Ift70a2 (Intraflagellar transport protein 70A2), Mus musculus

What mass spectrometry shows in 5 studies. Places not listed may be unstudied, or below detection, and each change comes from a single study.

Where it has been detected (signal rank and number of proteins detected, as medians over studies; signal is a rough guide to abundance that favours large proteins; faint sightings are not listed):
* testis: rank 1400 of 5900 (3 studies, 1300 to 2200)
* round spermatids: rank 2700 of 6100 (2 studies, 2200 to 3300)

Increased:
* sorted male germ cells from mouse testis; early pachytene vs zygotene spermatocytes: 5.5× (n=3)

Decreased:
* sorted male germ cells from mouse testis; round spermatids vs late diplotene spermatocytes: 2.1× (n=3)
* testes of adult mice; Mov10l1 conditional knockout vs littermate control: 1.6× (n=5)